Cer 35:1;O2

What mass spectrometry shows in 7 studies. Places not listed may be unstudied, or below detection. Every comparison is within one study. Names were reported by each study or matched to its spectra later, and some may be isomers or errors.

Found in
* blood plasma (Homo sapiens); 1 study
* subcutaneous adipose tissue (Homo sapiens); 1 study
* visceral adipose tissue (Homo sapiens); 1 study
* 22Rv1 cells (Homo sapiens); 1 study
* aortic valve (Homo sapiens); 1 study
* RCC4 cells (Homo sapiens); 1 study
* feces (Mus musculus); 1 study
* heart (Mus musculus); 1 study

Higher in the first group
* tricuspid aortic valve tissue from female patients with fibro-calcific aortic valve disease; calcific vs mildly diseased section: 5x (n=6)
* tricuspid aortic valve tissue from male patients with fibro-calcific aortic valve disease; calcific vs mildly diseased section: 2.1x (n=8)
* bicuspid aortic valve tissue from female patients with fibro-calcific aortic valve disease; calcific vs mildly diseased section: 6.5x (n=4)
* heart of 75-day-old mice; high fat diet vs control diet, in CHCHD10 S55L heterozygous mice: 2x (n=8)